Title: Blood plasma proteome of juvenile rainbow trout (Oncorhynchus mykiss) across diet, vaccination and Yersinia ruckeri challenge (rows 1–153 of 461)

Blood plasma was taken from juvenile rainbow trout fed either a control diet or a methionine-supplemented diet, with half of each group dip-vaccinated against Yersinia ruckeri, the bacterium that causes enteric redmouth disease. Fish were sampled before an intraperitoneal challenge with the bacterium (or a sham injection) and at 24 and 48 hours afterwards. This page pools all of these conditions to describe the overall makeup of trout plasma.

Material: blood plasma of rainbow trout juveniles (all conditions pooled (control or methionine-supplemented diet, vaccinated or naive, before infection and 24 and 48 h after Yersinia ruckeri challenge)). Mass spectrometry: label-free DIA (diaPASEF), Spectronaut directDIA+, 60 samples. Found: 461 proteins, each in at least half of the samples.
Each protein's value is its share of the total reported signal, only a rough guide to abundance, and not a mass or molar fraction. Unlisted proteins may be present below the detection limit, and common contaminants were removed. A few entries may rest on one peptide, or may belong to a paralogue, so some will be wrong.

- Apolipoprotein A-II (GSONMT00022242001) [A0A060YWV7]; 5.6%
- Serotransferrin (GSONMT00028984001) [A0A060Y9M1]; 4.7%
- Complement C3/4/5 macroglobulin domain-containing protein (GSONMT00077640001) [A0A060W1F1]; 4.6%
- Anaphylatoxin-like domain-containing protein (GSONMT00059433001) [A0A060ZDQ0]; 4.4%
- Apolipoprotein A-II (GSONMT00017102001) [A0A060ZVC3]; 4.2%
- Albumin domain-containing protein (GSONMT00001821001) [A0A060Y0E7]; 3.7%
- Anaphylatoxin-like domain-containing protein (GSONMT00077638001) [A0A060VZH2]; 3.5%
- Alpha-2-macroglobulin-like (GSONMT00031647001) [A0A060WUN3]; 3.1%
- Apolipoprotein C-II (GSONMT00068278001) [A0A060W6U2]; 3%
- Apolipoprotein A-I (GSONMT00078608001) [A0A060W2S2]; 3%
- Alpha-2-macroglobulin bait region domain-containing protein (GSONMT00047190001) [A0A060YZ84]; 2%
- Hemopexin (GSONMT00038203001) [A0A060Y244]; 1.8%
- Apolipoprotein M (GSONMT00009383001) [A0A060XPI6]; 1.7%
- Complement C3 (GSONMT00022557001) [A0A060XSW8]; 1.7%
- Fibrinogen C-terminal domain-containing protein (GSONMT00014403001) [A0A060XZH2]; 1.6%
- Uncharacterized protein (GSONMT00050956001) [A0A060Z272]; 1.6%
- Cystatin kininogen-type domain-containing protein (GSONMT00028285001) [A0A060WXK2]; 1.5%
- Fibrinogen gamma chain (LOC110534419) [A0A060XUK2]; 1.4%
- Fibrinogen C-terminal domain-containing protein (GSONMT00010099001) [A0A060YWY3]; 1.2%
- Cystatin fetuin-B-type domain-containing protein (GSONMT00022832001) [A0A060Y5T9]; 1.2%
- Prothrombin (GSONMT00064112001) [A0A060VM28]; 1.1%
- Hemopexin (hpxb) [A0A060XEG1]; 1.1%
- Apolipoprotein M (GSONMT00058939001) [A0A060XKK4]; 0.95%
- Cystatin fetuin-A-type domain-containing protein (GSONMT00062425001) [A0A060XKA1]; 0.93%
- Anaphylatoxin-like domain-containing protein (GSONMT00020946001) [A0A060XVF4]; 0.93%
- Inter-alpha-trypsin inhibitor heavy chain H3-like (GSONMT00035093001) [A0A060XRC5]; 0.84%
- Cathepsin propeptide inhibitor domain-containing protein (GSONMT00000420001) [A0A060XN19]; 0.74%
- Laminin G domain-containing protein (GSONMT00026795001) [A0A061A7A8]; 0.69%
- Cadherin domain-containing protein (GSONMT00017464001) [A0A060WUV2]; 0.68%
- Sushi domain-containing protein (GSONMT00015050001) [A0A060Y4I4]; 0.68%
- Serpin domain-containing protein (GSONMT00053437001) [A0A060WX26]; 0.66%
- Vitellogenin domain-containing protein (GSONMT00068098001) [A0A060W754]; 0.65%
- C3/C5 convertase (GSONMT00027840001) [A0A060X8X3]; 0.65%
- Complement component C9 (GSONMT00063041001) [A0A060XAE5]; 0.65%
- Chromosome 6 open reading frame 58 (leg1) [A0A060VWW1]; 0.64%
- Serpin domain-containing protein (GSONMT00061635001) [A0A060WX77]; 0.64%
- Alpha-macroglobulin receptor-binding domain-containing protein (GSONMT00077637001) [A0A060VTV1]; 0.63%
- Lumican (GSONMT00021172001) [A0A060YPN6]; 0.62%
- Alpha-1-antiproteinase-like protein (antiprot1) [Q7ZZW1]; 0.61%
- C-type lectin domain-containing protein (GSONMT00023806001) [A0A060ZZN3]; 0.59%
- Anaphylatoxin-like domain-containing protein (GSONMT00047322001) [A0A060XPE1]; 0.59%
- Sushi domain-containing protein (GSONMT00015052001) [A0A060YBS8]; 0.57%
- Uncharacterized protein (GSONMT00012332001) [A0A060YH37]; 0.48%
- Apolipoprotein M (GSONMT00052017001) [A0A060YU50]; 0.48%
- NTR domain-containing protein (GSONMT00061487001) [A0A060WJ96]; 0.47%
- Apple domain-containing protein (GSONMT00069048001) [A0A060W8B1]; 0.46%
- Coagulation factor X (GSONMT00050264001) [A0A060XWZ8]; 0.46%
- Apolipoprotein A-IV (GSONMT00051732001) [A0A060XA94]; 0.41%
- Uncharacterized protein (GSONMT00021275001) [A0A061A7B4]; 0.4%
- Macroglobulin domain-containing protein (GSONMT00058401001) [A0A060YD01]; 0.4%
- Apolipoprotein A-IV (GSONMT00011808001) [A0A060XUR3]; 0.39%
- Apolipoprotein C-I (GSONMT00007930001) [A0A060XXG0]; 0.39%
- Prothrombin (f2) [A0A060VXZ0]; 0.36%
- Ig-like domain-containing protein (GSONMT00013635001) [A0A060Z062]; 0.35%
- B30.2/SPRY domain-containing protein (GSONMT00061512001) [A0A060WJB1]; 0.35%
- Anaphylatoxin-like domain-containing protein (GSONMT00061490001) [A0A060WQM5]; 0.32%
- Complement component C7 (GSONMT00004195001) [A0A060YFI6]; 0.32%
- DRBM domain-containing protein (GSONMT00041248001) [A0A060Z3P7]; 0.31%
- Peptidase S1 domain-containing protein (GSONMT00031633001) [A0A060YV53]; 0.31%
- Globin domain-containing protein (GSONMT00008808001) [A0A060YK70]; 0.3%
- Macroglobulin domain-containing protein (GSONMT00031002001) [A0A060XNS8]; 0.3%
- Plasminogen (GSONMT00069049001) [A0A060W7T7]; 0.29%
- Vitellinogen open beta-sheet domain-containing protein (GSONMT00068100001) [A0A060WCH3]; 0.28%
- Precerebellin-like protein (CBLNL) [Q9PT14]; 0.28%
- Ig-like domain-containing protein (A0A060XAL4); 0.28%
- Hyaluronan binding protein 2 (GSONMT00022621001) [A0A060X0D1]; 0.27%
- VWFA domain-containing protein (GSONMT00003188001) [A0A060XE72]; 0.26%
- Serpin domain-containing protein (GSONMT00073804001) [A0A060WF38]; 0.26%
- Macroglobulin domain-containing protein (GSONMT00031648001) [A0A060WW01]; 0.25%
- Fibrinogen C-terminal domain-containing protein (GSONMT00024302001) [A0A060YMN5]; 0.25%
- Uncharacterized protein (GSONMT00013177001) [A0A061A2J1]; 0.24%, detected in 58 of 60
- Uncharacterized protein (GSONMT00000536001) [A0A060YM51]; 0.24%
- Apolipoprotein A-IV (GSONMT00011806001) [A0A060XNR6]; 0.23%
- Angiotensinogen (GSONMT00069777001) [A0A060WGU6]; 0.23%
- Globin domain-containing protein (GSONMT00058133001) [A0A060YP37]; 0.23%
- Sushi domain-containing protein (GSONMT00033138001) [A0A060YQ67]; 0.22%
- Sex hormone-binding globulin (shbg) [Q2WFI5]; 0.22%
- Chromosome 6 open reading frame 58 (LOC110529547) [A0A060WCI5]; 0.22%
- C3/C5 convertase (GSONMT00069191001) [A0A060WFW3]; 0.21%
- Cystatin kininogen-type domain-containing protein (GSONMT00076185001) [A0A060WI78]; 0.2%
- Apolipoprotein E (GSONMT00064251001) [A0A060VWC6]; 0.19%
- Inter-alpha-trypsin inhibitor heavy chain H3 (GSONMT00059022001) [A0A060YSH4]; 0.18%
- Uncharacterized protein (GSONMT00036908001) [A0A060YG41]; 0.17%
- Plasminogen (GSONMT00071754001) [A0A060WHF0]; 0.17%
- ferroxidase (GSONMT00051190001) [A0A060Y0R7]; 0.17%
- CD59 glycoprotein-like (GSONMT00057219001) [A0A060Y2D3]; 0.17%
- Carboxylic ester hydrolase (GSONMT00068494001) [A0A060WCY0]; 0.17%
- Uncharacterized protein (GSONMT00010721001) [A0A060ZGE4]; 0.17%
- C1q domain-containing protein (GSONMT00038951001) [A0A060WRX4]; 0.16%
- Beta-2-glycoprotein 1 (APOH) [A0A060WFS6]; 0.16%
- Alpha-macroglobulin receptor-binding domain-containing protein (GSONMT00038222001) [A0A060Y683]; 0.16%
- Plastocyanin-like domain-containing protein (GSONMT00051192001) [A0A060XTF5]; 0.16%
- Peptidase S1 domain-containing protein (GSONMT00030399001) [A0A060YZR6]; 0.16%
- Vitamin K-dependent protein C (GSONMT00027096001) [A0A060XHI9]; 0.16%
- Serpin domain-containing protein (GSONMT00031536001) [A0A060X960]; 0.16%
- Type-4 ice-structuring protein LS-12-like (GSONMT00052000001) [A0A060WZY4]; 0.16%
- BPTI/Kunitz inhibitor domain-containing protein (GSONMT00019921001) [A0A060YC43]; 0.15%
- Globin domain-containing protein (GSONMT00052297001) [A0A060XSB4]; 0.15%
- Apolipoprotein A-IV (GSONMT00007929001) [A0A060XWS6]; 0.15%, detected in 58 of 60
- Lipocalin/cytosolic fatty-acid binding domain-containing protein (GSONMT00057235001) [A0A060XV51]; 0.15%
- Uncharacterized protein (GSONMT00017581001) [A0A060YX59]; 0.14%
- Uncharacterized protein (GSONMT00050438001) [A0A060ZVN9]; 0.14%
- NTR domain-containing protein (GSONMT00023976001) [A0A060Z084]; 0.14%
- Beta-2-glycoprotein 1 (GSONMT00027813001) [A0A060YZ76]; 0.14%
- Nucleoside diphosphate kinase (GSONMT00073564001) [A0A060WE68]; 0.14%
- Lipocalin/cytosolic fatty-acid binding domain-containing protein (LOC110535402) [A0A060XMW3]; 0.14%
- LRRCT domain-containing protein (GSONMT00068091001) [A0A060W748]; 0.14%
- Uncharacterized protein (GSONMT00056261001) [A0A060Z4W3]; 0.13%
- Alpha-2-macroglobulin domain-containing protein (GSONMT00031645001) [A0A060WN18]; 0.13%
- Olfactomedin 4-like 2 (si:ch211-194m7.8) [A0A060X8D9]; 0.13%
- Inter-alpha-trypsin inhibitor heavy chain 2 (GSONMT00023854001) [A0A060Y9S3]; 0.13%
- Pentraxin (GSONMT00069475001) [A0A060W917]; 0.13%
- Pentraxin family member (GSONMT00027446001) [A0A060YNT5]; 0.13%
- Ig-like domain-containing protein (GSONMT00063893001) [A0A060YTY3]; 0.12%
- Apolipoprotein C-II (GSONMT00003094001) [Q9DG75]; 0.12%
- Uncharacterized protein (GSONMT00037471001) [A0A060XK51]; 0.12%
- Ig-like domain-containing protein (GSONMT00015842001) [A0A060YJ80]; 0.12%
- Nucleoside diphosphate kinase (ndkb) [A0A060XMD7]; 0.12%
- Lipid transport open beta-sheet domain-containing protein (GSONMT00045585001) [A0A060Z757]; 0.11%
- Actin, alpha cardiac muscle 1 (A0A060VMK5); 0.11%
- Heme-binding protein 2 (GSONMT00013333001) [A0A060XUX1]; 0.11%
- Alpha-2-macroglobulin-like (GSONMT00025806001) [A0A060X2K3]; 0.11%
- Alpha-macroglobulin receptor-binding domain-containing protein (GSONMT00060729001) [A0A060YSX4]; 0.11%
- Catechol-O-methyltransferase domain-containing protein 1 (GSONMT00012996001) [A0A060Z9B8]; 0.11%
- Properdin (GSONMT00037470001) [A0A060XDG4]; 0.11%
- Anaphylatoxin-like domain-containing protein (GSONMT00025454001) [A0A060YQU6]; 0.11%
- Uncharacterized protein (GSONMT00033738001) [A0A060YXV0]; 0.11%
- Vanin C-terminal domain-containing protein (GSONMT00023424001) [A0A060XNN4]; 0.1%
- Peptidase S1 domain-containing protein (GSONMT00018815001) [A0A061A7S7]; 0.1%
- Uncharacterized protein (GSONMT00070448001) [A0A060WAQ6]; 0.096%
- Hemoglobin, beta adult 2 (LOC110538446) [A0A060YEC0]; 0.095%
- Uncharacterized protein (GSONMT00082016001) [A0A060W7K9]; 0.093%
- Ig-like domain-containing protein (GSONMT00015841001) [A0A060YRL8]; 0.092%
- Complement C3/4/5 macroglobulin domain-containing protein (GSONMT00061491001) [A0A060WRW9]; 0.09%
- Fibronectin type-I domain-containing protein (GSONMT00031282001) [A0A060YRG9]; 0.09%, detected in 56 of 60
- Ig-like domain-containing protein (GSONMT00000231001) [A0A060XBB3]; 0.089%
- Macroglobulin domain-containing protein (GSONMT00082017001) [A0A060W0I1]; 0.088%
- Olfactomedin-like domain-containing protein (GSONMT00080021001) [A0A060W2L1]; 0.087%
- Alpha-2-macroglobulin bait region domain-containing protein (GSONMT00023391001) [A0A060X339]; 0.086%
- Lipocalin/cytosolic fatty-acid binding domain-containing protein (GSONMT00055665001) [A0A060ZEQ3]; 0.086%
- Uncharacterized protein (GSONMT00043138001) [A0A060YXK5]; 0.084%
- Vitellogenin domain-containing protein (GSONMT00068101001) [A0A060WEF7]; 0.084%
- Uncharacterized protein (GSONMT00018754001) [A0A060ZFQ0]; 0.083%, detected in 59 of 60
- Ceruloplasmin (GSONMT00025273001) [A0A061AD33]; 0.082%
- C1q domain-containing protein (LOC110494831) [A0A060YSF5]; 0.081%
- LRRNT domain-containing protein (GSONMT00034657001) [A0A060WX05]; 0.08%
- Lumican (GSONMT00018287001) [A0A060YY24]; 0.078%
- Peptidase S1 domain-containing protein (GSONMT00061492001) [A0A060WK53]; 0.078%
- Ig-like domain-containing protein (GSONMT00049516001) [A0A060XYF3]; 0.076%, detected in 57 of 60
- Anaphylatoxin-like domain-containing protein (GSONMT00060730001) [A0A060YTC6]; 0.076%
- Beta-2-glycoprotein 1 (LOC110485976) [A0A060YRH9]; 0.076%
- Ig-like domain-containing protein (GSONMT00024951001) [A0A060Y462]; 0.075%
- Ig-like domain-containing protein (GSONMT00050916001) [A0A060YU26]; 0.075%

Apolipoproteins A-I and A-II, serotransferrin, albumin-domain protein and several complement C3/C4/C5-family proteins lead the list, followed by alpha-2-macroglobulins, hemopexin, fibrinogen chains and prothrombin, as expected for fish plasma. Many entries carry only domain-based names.